== PCO3 (Plant cysteine oxidase 3), Arabidopsis thaliana ==

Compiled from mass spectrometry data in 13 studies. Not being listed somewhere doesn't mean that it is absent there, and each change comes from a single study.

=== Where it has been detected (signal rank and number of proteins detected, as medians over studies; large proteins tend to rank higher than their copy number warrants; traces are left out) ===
* embryo — no. 620 of 1900 (1 study)
* seedling — no. 3100 of 6000 (6 studies, 2800 to 4500)
* seed — no. 3700 of 7800 (1 study)
* whole plant — no. 4300 of 7700 (2 studies, 2900 to 5700)

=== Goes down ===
* leaves of 28-day-old Arabidopsis thaliana plants | pNHP2 line vs wild type | 1.5-fold (n=3)
* seedlings of Arabidopsis thaliana Col-0 | 150 mM NaCl for 2 days vs untreated, in Col-0 | quantified only in Col-0 control (n=3)

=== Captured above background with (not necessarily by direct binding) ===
* streptavidin pull-downs from roots of Arabidopsis thaliana seedlings fed biotin | CASP1-TurboID vs cytosolic TurboID | 6.2-fold (n=3)
* mRACE affinity purifications from Arabidopsis thaliana root cultures | mRACE pull-down of MTF-labelled mitochondria vs wild-type negative control, root cultures | 4.1-fold (n=3)